**Mus musculus Zinc finger and BTB domain-containing protein 9 (Zbtb9)**

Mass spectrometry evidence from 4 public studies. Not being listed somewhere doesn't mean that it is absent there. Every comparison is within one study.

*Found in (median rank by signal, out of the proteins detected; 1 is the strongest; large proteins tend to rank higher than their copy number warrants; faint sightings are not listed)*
  thymus  #5300 of 8000 (1 study)

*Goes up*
  bleomycin (21 days) vs PBS, in wild type, in lung of adult C57BL/6J mice: 1.4x (n=3)

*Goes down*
  TLR9 ligand added vs none, in wild-type B cells stimulated with anti-IgM and anti-CD40, in splenic CD23+ B cells from mice, purified and stimulated in vitro: 1.4x (n=4)
  TLR9 ligand added vs none, in Rock1 knockout B cells stimulated with anti-IgM and anti-CD40, in splenic CD23+ B cells from mice, purified and stimulated in vitro: 1.3x (n=4)

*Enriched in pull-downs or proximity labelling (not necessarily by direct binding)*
  BirA*-LSD1 pull-down vs BirA*-NLS, retinoic acid for 24 h, in streptavidin pull-downs from mouse embryonic stem cells stably expressing BirA* fusion proteins: 2.6x (n=4)
  BirA*-LSD1 pull-down vs BirA*-NLS, retinoic acid for 66 h, in streptavidin pull-downs from mouse embryonic stem cells stably expressing BirA* fusion proteins: 6.8x (n=4)